Phosphorylation sites in rapamycin-treated Saccharomyces cerevisiae lacking Npr1 versus wild type

Yeast cells grown in synthetic dextrose complete medium were treated for 1 h with the TORC1 inhibitor rapamycin. Cells lacking Npr1 were compared with wild-type cells given the same treatment. Npr1 is a kinase that TORC1 normally keeps inactive. Once released it phosphorylates regulators of nutrient permease trafficking, such as the alpha-arrestins, and of sphingolipid synthesis, such as the Orm proteins.

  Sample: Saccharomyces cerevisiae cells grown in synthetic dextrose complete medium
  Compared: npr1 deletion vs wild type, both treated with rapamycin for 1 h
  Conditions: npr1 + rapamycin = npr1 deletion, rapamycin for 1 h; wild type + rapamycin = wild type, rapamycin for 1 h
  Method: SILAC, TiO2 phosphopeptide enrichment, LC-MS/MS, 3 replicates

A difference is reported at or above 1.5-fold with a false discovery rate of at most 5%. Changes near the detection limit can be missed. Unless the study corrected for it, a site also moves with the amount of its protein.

Of 16130 phosphorylation sites compared, 2 were higher and 21 lower in “npr1 + rapamycin” than in “wild type + rapamycin”.

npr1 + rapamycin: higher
HXT3 S23 [P32466]: 19-fold; AZF1 S187 [P41696]: 12-fold.

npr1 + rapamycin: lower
NPR1 S45 [P22211]: 51-fold; SEC7 S772 [P11075]: 39-fold; NPR1 S320 [P22211]: 26-fold; HXT3 S534 [P32466]: 23-fold; VCX1 S13 [Q99385]: 20-fold; YEL043W S498 [P32618]: 18-fold; HXT1 S537 [P32465]: 15-fold; LDB19 S79 [Q12502]: 13-fold; GNP1 S124 [P48813]: 12-fold; NPR1 S173 [P22211]: 12-fold; UGA4 S54 [P32837]: 12-fold; NUS1 S60 [Q12063]: 11-fold; NPR1 S169 [P22211]: 11-fold; MUP1 S42 [P50276]: 10-fold; ORM1 S29 [P53224]: 9.2-fold; CAN1 S54 [P04817]: 8.6-fold; DNF2 T1546 [Q12675]: 8.2-fold; ITR1 S46 [P30605]: 7.7-fold; KEL1 S621 [P38853]: 7.4-fold; SNC1 S25 [P31109]: 7.1-fold; TPO3 T50 [Q06451]: 6.6-fold.

A small set of sites passes the test, and nearly all are lower in the mutant. Besides sites on Npr1 itself, which reflect the deleted protein, the reduced sites lie mostly on plasma-membrane transporters for amino acids, sugars and polyamines, and on the arrestin Ldb19/Art1 and Orm1. Ldb19/Art1 and Orm1 are established Npr1 substrates.